Title: Homo sapiens LPIN2, Phosphatidate phosphatase LPIN2 [Q92539]

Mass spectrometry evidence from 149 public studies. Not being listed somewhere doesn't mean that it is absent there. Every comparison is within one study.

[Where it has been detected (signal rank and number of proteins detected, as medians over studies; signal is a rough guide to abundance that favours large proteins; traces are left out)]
blood | #450 of 3400 (1 study)
bone marrow reticulocytes | #480 of 1700 (1 study)
reticulocytes | #500 of 1200 (1 study)
red blood cells | #430 of 800 (2 studies, 430 to 440)
kidney | #1700 of 6400 (1 study)
HCCLM3 cells | #1600 of 5800 (1 study)
head and neck squamous cell carcinoma tumor | #2200 of 9200 (1 study)
bronchoalveolar lavage fluid | #2300 of 4600 (1 study)
jejunal enterocytes | #2600 of 6200 (1 study)
EGI-1 cells | #2600 of 5800 (1 study)
liver spheroids | #2700 of 5900 (1 study)
Huh7 cells (Homo sapiens with MERS coronavirus) | #2900 of 6900 (1 study)
pleura | #2700 of 5500 (1 study)
granulosa cells | #2800 of 5700 (1 study)
Hs 578T cells | #2800 of 5500 (1 study)
cortical organoids | #3000 of 6100 (1 study)
D283 Med cells | #3800 of 9600 (1 study)
Huh7 cells | #3600 of 8200 (5 studies, 2500 to 4400)
iPSC-derived cortical neurons | #2700 of 4600 (1 study)
articular chondrocytes | #3400 of 7200 (1 study)
LM2 cells | #3400 of 7100 (1 study)
blood platelets | #2600 of 4100 (1 study)
pancreatic neuroendocrine neoplasm | #3400 of 7000 (1 study)
HFFF2 cells (Homo sapiens with Human betaherpesvirus 5) | #3400 of 6800 (1 study)
hepatocytes | #3000 of 5200 (2 studies, 2400 to 3600)
germinal vesicle oocytes | #3300 of 6000 (1 study)
iPSC-derived astrocytes (Homo sapiens with JC polyomavirus) | #3700 of 7600 (1 study)
hippocampal graft (Homo sapiens with Mus musculus) | #3700 of 7600 (1 study)
embryoid bodies | #4200 of 9500 (1 study)
Caco-2 cells (Homo sapiens with Severe acute respiratory syndrome coronavirus 2) | #3100 of 5200 (1 study)
fibroblasts | #3800 of 7600 (1 study)
A375 cells | #4100 of 9000 (1 study)
lung | #4300 of 9800 (2 studies, 3500 to 5100)
induced hepatocytes | #3300 of 5900 (1 study)
liver | #3300 of 5600 (7 studies, 1400 to 4600)
jejunal mucosa | #3500 of 6400 (1 study)
blood neutrophils | #3200 of 5000 (1 study)
BE(2)-C cells | #3900 of 7400 (1 study)
MCF7 cells | #3500 of 6000 (4 studies, 1800 to 5500)
HT-29 cells | #4400 of 9100 (3 studies, 3600 to 5800)
dermal fibroblasts | #3500 of 5700 (1 study)
HEK293 cells | #4400 of 8900 (2 studies, 4300 to 4500)
metastatic pancreatic ductal adenocarcinoma tumor | #3900 of 7000 (1 study)
SK-MEL-28 cells | #4900 of 11000 (1 study)
renal proximal tubular epithelial cells (Homo sapiens with BK polyomavirus) | #3900 of 6400 (1 study)
embryonic stem cells | #4600 of 9000 (1 study)
2-cell embryo | #3800 of 6100 (1 study)
HCT116 cells | #4700 of 9000 (3 studies, 4100 to 6900)
differentiated neural progenitor cells | #3800 of 5900 (1 study)
Huh7 cells (Homo sapiens with SARS coronavirus) | #4000 of 6500 (1 study)
renal proximal tubular epithelial cells | #4000 of 6400 (1 study)
CD4+ T cells | #4400 of 7700 (2 studies, 3700 to 5000)
iPSC-derived macrophages | #4700 of 9100 (1 study)
MDA-MB-231 cells | #4800 of 9300 (4 studies, 3300 to 6400)
kidney tubulointerstitium | #4100 of 6800 (1 study)
iPSC-derived microglia | #4100 of 6700 (2 studies, 3700 to 4500)
induced neurons | #4700 of 8100 (2 studies, 4100 to 5200)
foreskin fibroblasts | #4400 of 7200 (1 study)
PANC-1 cells | #4800 of 8600 (1 study)
H441 cells | #4600 of 7700 (2 studies, 3700 to 5400)
PSN1 cells | #4900 of 8900 (1 study)
pancreas | #4100 of 6200 (1 study)
Ewing sarcoma cells | #4500 of 7300 (1 study)
MAST109 cells | #5000 of 8700 (1 study)
mesenchymal stem cells | #4700 of 7500 (1 study)
PC-3 cells | #4700 of 7600 (3 studies, 4700 to 4800)
MEG-01 cells | #4700 of 7400 (1 study)
HepG2 cells | #5000 of 8200 (8 studies, middle half 4600 to 5300)
induced pluripotent stem cells | #4700 of 7100 (1 study)
NCI-H660 cells | #5400 of 9500 (1 study)
MD55A3 cells | #4900 of 7700 (1 study)
HFFF2 cells | #4600 of 6700 (1 study)
prefrontal cortex | #5200 of 8500 (1 study)
Mast97 cells | #5300 of 8700 (1 study)
T24 cells | #5000 of 7700 (2 studies, 3700 to 6300)
GSC456 glioblastoma stem cells | #4800 of 7000 (1 study)
SH-SY5Y cells | #5300 of 8400 (3 studies, 4200 to 5600)
KCNR cells | #5300 of 8700 (1 study)
U2OS cells | #5200 of 8300 (2 studies, 4000 to 6500)
22Rv1 cells | #4900 of 7300 (1 study)
placenta barrier model | #4900 of 7000 (1 study)
LS1034 cells | #5300 of 7900 (1 study)
HFFF-TERT fibroblasts (Homo sapiens with Human betaherpesvirus 5) | #5300 of 7800 (1 study)
HEK293T cells | #5800 of 9200 (2 studies, 5700 to 5900)
lymphoma cell lines | #5800 of 9100 (1 study)
A549 cells | #5600 of 8200 (5 studies, 3500 to 6200)
SEM cells | #5700 of 8100 (1 study)
T-REx-293 cells | #6100 of 8900 (1 study)
iPSC-derived cardiomyocytes | #7000 of 11000 (1 study)
1321N1 cells | #7400 of 11000 (1 study)

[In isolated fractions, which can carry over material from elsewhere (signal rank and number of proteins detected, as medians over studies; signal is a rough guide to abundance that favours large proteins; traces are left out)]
glioblastoma cells, mitochondria-associated membranes | #620 of 7500 (1 study)
blood plasma, depleted of abundant proteins | #530 of 2200 (1 study)

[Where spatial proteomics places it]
cytosol | NCI-H2009 cells, HEK293 cells
cytosol, including cytoskeleton | MCF7 cells, NCI-H322 cells

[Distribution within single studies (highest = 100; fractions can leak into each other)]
HCC1419 cells 100, MDA-MB-157 cells 91, BT-20 cells 86, SUM149PT cells 85, down to T47D cells 37
MDA-MB-231 cells 100, SUM185PE cells 53, HCC1937 cells 51, BT-549 cells 46, down to HCC1599 cells 42
hepatocytes 100, Kupffer cells 7, hepatic stellate cells 4, liver sinusoidal endothelial cells 3
NALM-16 cells 100, MHH-CALL-2 cells 56, TMD5 cells 44, SUP-B15 cells 38, down to ALL-PO cells 10
SNU-387 cells 100, Hep3B cells 63, Huh7 cells 60, SNU-182 cells 58, down to HLE cells 9
SNU-387 cells 100, Hep3B cells 64, Huh7 cells 62, SNU-182 cells 59, down to PH5CH-LTm cells 8
bone marrow reticulocytes 100, reticulocytes 45, red blood cells 29

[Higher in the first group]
bone marrow (immature) reticulocytes vs circulating reticulocytes, in human bone marrow reticulocytes vs human circulating reticulocytes isolated from peripheral blood: 2× (n=4)
alpha variant SARS-CoV-2 (7 days) vs not infected, in human Calu-3 lung adenocarcinoma cells: 1.3× (n=3)
100 U interferon-beta vs vehicle at time point 7, in primary human CD4 T cells: 2× (n=4)
1000 U interferon-beta vs vehicle at time point 7, in primary human CD4 T cells: 2.2× (n=4)
cortical organoids (IDMA medium) vs undifferentiated iPSCs, in 10-week cortical organoids differentiated from human induced pluripotent stem cells vs human induced pluripotent stem cells (UCLiOO017-A-1 line): 6.8× (n=3)
Torin plus CK2 inhibitor vs Torin alone, in cultured human cells (FamC set): 1.7× (n=4)
Torin plus ATR inhibitor vs Torin alone, in cultured human cells (FamC set): 1.4× (n=4)
Torin plus CK2 inhibitor vs Torin alone, in cultured human cells (FamB set): 1.9× (n=4)
Torin plus ATR inhibitor vs Torin alone, in cultured human cells (FamB set): 1.4× (n=4)
polychromatophilic stage vs late basophilic stage, in FACS-sorted erythroid cells from in vitro differentiation of human CD34+ hematopoietic stem and progenitor cells: 1.7× (n=4)
orthochromatic stage vs polychromatophilic stage, in FACS-sorted erythroid cells from in vitro differentiation of human CD34+ hematopoietic stem and progenitor cells: 3.7× (n=4)
YRDC knockdown vs control knockdown, both in high threonine medium, in human GSC456 glioblastoma stem cells: 1.3× (n=4)
gefitinib-resistant HCC827/GR vs parental HCC827, in human HCC827 lung adenocarcinoma cells: 1.7× (n=3)
BRG1 knockout after 8 months vs early time point, in human HCT116 colorectal cancer cells: 1.4× (n=2)
doxycycline-induced AFG3L2 E408Q vs uninduced (DMSO), in human HEK cells with inducible His-tagged AFG3L2: 1.6× (n=5)
doxycycline-induced SPG7 E409Q vs uninduced (DMSO), in human HEK cells with inducible His-tagged SPG7: 1.7× (n=5)
chronic heat stress 39 °C for 4 days vs 37 °C, Hsp90α knockout, in human HEK293T cells: 1.5× (n=3)
vaccinia virus 18 h vs 18 h mock, in human HFFF-TERT fibroblasts: 1.5× (n=3)
replicative senescent vs proliferative, in total lysate of human IMR90 lung fibroblasts: 1.8× (n=4)
induced hepatocytes vs iPSCs, both control, in induced hepatocytes differentiated from human iPSCs in culture vs human induced pluripotent stem cells: quantified only in iHep control (n=5)
Ngn2-induced neurons (18 days) vs hiPSCs, in human hiPSC-derived Ngn2-induced neurons vs human hiPSCs: 3.1× (n=2)
day 2 vs day 0 of neuronal differentiation, in H9 human embryonic stem cells differentiating into induced neurons by NGN2 induction: 1.4× (n=2)
day 4 vs day 0 of neuronal differentiation, in H9 human embryonic stem cells differentiating into induced neurons by NGN2 induction: 2× (n=2)
day 6 vs day 0 of neuronal differentiation, in H9 human embryonic stem cells differentiating into induced neurons by NGN2 induction: 1.5× (n=2)
day 10 vs day 0 of neuronal differentiation, in H9 human embryonic stem cells differentiating into induced neurons by NGN2 induction: 1.3× (n=2)
apical-out suspension culture vs Matrigel culture, both in differentiation medium for 6 days, in human jejunal enteroids derived from adult stem cells: 8.3× (n=4)
compound T (48 h) vs DMSO, in human LNCaP cells: 1.6× (n=3)
TGF-β1 (10 days) vs untreated, in human MCF10A cells: 1.9× (n=2)
tamoxifen-resistant (TAMR) vs parental, both serum-starved and unstimulated, in human MCF7 breast cancer cells: 2.9× (n=3)
signet ring carcinoma cells vs non-cancerous epithelial cells, in laser-microdissected cells from formalin-fixed prostate tissue of a patient with signet ring cell carcinoma: 2.1× (n=3)
day 3 vs day 0 of neuronal induction, 2D culture, in human ReNcell neural stem cells differentiated into neurons: 1.5× (n=2)
day 8 vs day 0 of neuronal induction, 2D culture, in human ReNcell neural stem cells differentiated into neurons: 1.8× (n=2)
day 18 vs day 0 of neuronal induction, 2D culture, in human ReNcell neural stem cells differentiated into neurons: 2.1× (n=2)
day 3 vs day 0 of neuronal induction, 3D culture, in human ReNcell neural stem cells differentiated into neurons: 1.3× (n=2)
day 8 vs day 0 of neuronal induction, 3D culture, in human ReNcell neural stem cells differentiated into neurons: 1.4× (n=2)
CTCF degradation by IAA (24 h) vs untreated, in human SEM B-cell acute lymphoblastic leukemia cells carrying an auxin-inducible degron on CTCF: 1.3× (n=3)
CTCF degradation by IAA (48 h) vs untreated, in human SEM B-cell acute lymphoblastic leukemia cells carrying an auxin-inducible degron on CTCF: 1.7× (n=3)
EZH2 inhibitor vs DMSO, in human SU-DHL-6 diffuse large B cell lymphoma cells: 1.8× (n=4)
DOT1L inhibitor plus EZH2 inhibitor vs DMSO, in human SU-DHL-6 diffuse large B cell lymphoma cells: 1.5× (n=4)
day 90 vs day 60, in intact dorsal forebrain-enriched telencephalic organoids grown from human H9 embryonic stem cells: 1.3× (n=3)
PMA-differentiated M0 macrophages vs undifferentiated THP-1 monocytes, in PMA-differentiated human THP-1 macrophages vs human THP-1 cells: 1.5× (n=3)
reconditioning with whole blood vs decellularized, in tissue-engineered human veins: 1.5× (n=15)

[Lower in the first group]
triple-negative breast tumor vs matched adjacent non-tumor tissue, in surgically resected breast tissue from patients with triple-negative breast cancer: 1.8× (n=9)
day 60 vs day 5 of maturation, cTnC D65A mutant, in human iPSC-derived cardiomyocytes: 3.8× (n=3)
iPSC-derived endothelial cells (day 21) vs undifferentiated iPSCs, in human iPSC-derived endothelial cells vs human induced pluripotent stem cells: 2.9× (n=3)
day 17 of differentiation vs day 0, in human induced pluripotent stem cells differentiated into keratinocytes in culture: 1.7× (n=5)
day 3 of neuronal differentiation vs undifferentiated iPSCs, in human KOLF2.1J iPSCs differentiated into neurons in culture: 1.9× (n=5)
day 7 of neuronal differentiation vs undifferentiated iPSCs, in human KOLF2.1J iPSCs differentiated into neurons in culture: quantified only in day 0 (n=5)
day 10 of neuronal differentiation vs undifferentiated iPSCs, in human KOLF2.1J iPSCs differentiated into neurons in culture: 3.2× (n=5)
day 14 of neuronal differentiation vs undifferentiated iPSCs, in human KOLF2.1J iPSCs differentiated into neurons in culture: 3× (n=5); this study has 2 more such comparisons
day 7 of differentiation vs day 0 iPSCs, in human Ff-I01 iPSCs differentiated into hepatocyte-like cells in 2D culture: 2.3× (n=3)
differentiation day 3 (72 h) vs proliferating myoblasts (day -1), in immortalized human KM155C25 skeletal muscle satellite cells: 1.4× (n=3)
differentiation day 4 (96 h) vs proliferating myoblasts (day -1), in immortalized human KM155C25 skeletal muscle satellite cells: 1.4× (n=3)
hepatocellular carcinoma tumor vs adjacent non-tumorous liver, in immune cell-depleted cell pellets (tumor, hepatocyte and stromal cells) from liver tissue of patients with hepatocellular carcinoma: 1.6× (n=29)
squamous cell carcinoma vs adenocarcinoma, in early-stage non-small cell lung cancer tumours: 1.9× (n=32)
large cell neuroendocrine carcinoma vs adenocarcinoma, in early-stage non-small cell lung cancer tumours: 1.7× (n=10)
stimulation (anti-CD3/CD28, IL-12, IL-18, 18 h) vs IL-2 only, in IL-2 expanded human MAIT cells isolated from blood and cultured: 2.9× (n=4)
doxycycline-induced CDS2 knockout vs DMSO vehicle, in human OMM2.5 uveal melanoma cells expressing Cas9 with a doxycycline-inducible CDS2 sgRNA: 1.3× (n=3)
JNJ-64619178 plus indisulam (96 h) vs DMSO, in human PSN1 pancreatic cancer cells: 1.8× (n=8)
10 µM TBBPA vs DMSO (4 days), in in vitro differentiated human SGBS adipocytes: 1.7× (n=4)
10 µM TCBPA vs DMSO (4 days), in in vitro differentiated human SGBS adipocytes: 1.9× (n=4)
differentiation for 10 days vs undifferentiated, wild type, in human SH-SY5Y neuroblastoma cells: 3× (n=3)

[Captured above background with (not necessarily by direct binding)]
APEX2-ULK1 vs APEX2 alone, both with non-targeting siRNA, in APEX2 proximity-labelling streptavidin pull-downs from human HEK293 Flp-In T-REx cells: quantified only in APEX2-ULK1, control siRNA (n=3)
G3BP1-APEX vs NES-APEX pull-down, both with QUMA-1 and arsenate stress, in streptavidin pull-downs of APEX-biotinylated proteins from tetracycline-induced human U2OS cells under sodium arsenate stress: quantified only in G3BP1-APEX QUMA-1 (n=4)
APEX2-ULK1 wild type vs APEX2 alone, both tethered to mitochondria, in APEX2 proximity-labelling streptavidin pull-downs from human U2OS Flp-In T-REx cells expressing mitochondria-anchored FRB-FIS1: quantified only in ULK1 wild-type (n=3)

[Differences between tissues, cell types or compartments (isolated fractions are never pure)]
hepatic stellate cells vs hepatocytes, in Homo sapiens: 15× lower (n=3)
HT-29 cells vs iPSCs, in Homo sapiens: 1.7× higher (n=3)
liver sinusoidal endothelial cells vs hepatocytes, in Homo sapiens: 27× lower (n=3)

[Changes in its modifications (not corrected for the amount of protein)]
S106 phosphorylation (Q92539): orthochromatic stage vs polychromatophilic stage, in FACS-sorted erythroid cells from in vitro differentiation of human CD34+ hematopoietic stem and progenitor cells: 6.6× higher (n=4)
S106 phosphorylation (Q92539): MRTX1257 (72 h) vs DMSO, in human NCI-H358 lung cancer cells: 1.5× lower (n=4)
S106 phosphorylation (Q92539): vvDD-IL2 vaccinia virus infection vs mock, in human PANC-1 pancreatic carcinoma cells: 3.8× lower (n=4)
S106 phosphorylation (Q92539): MRTX1257 (24 h) vs DMSO, in human SW837 colorectal cancer cells: 1.5× higher (n=4)
S243 phosphorylation (Q92539): orthochromatic stage vs polychromatophilic stage, in FACS-sorted erythroid cells from in vitro differentiation of human CD34+ hematopoietic stem and progenitor cells: 5.9× higher (n=4)
S243 phosphorylation (Q92539): DYRK1B-SFB overexpression (doxycycline, 36 h) vs DYRK1B control line, in human RPE1 epithelial cells: 1.7× higher (n=2)
T110 phosphorylation (Q92539): MRTX1257 (24 h) vs DMSO, in human SW837 colorectal cancer cells: 1.4× higher (n=4)
T291 phosphorylation (Q92539): DYRK1A(WT)-SFB overexpression vs parental, in human RPE-1 retinal pigment epithelial cells: 4.5× higher (n=4)
T291 phosphorylation (Q92539): kinase-dead DYRK1A(K188R)-SFB vs wild-type DYRK1A-SFB overexpression, in human RPE-1 retinal pigment epithelial cells: 3.7× lower (n=4)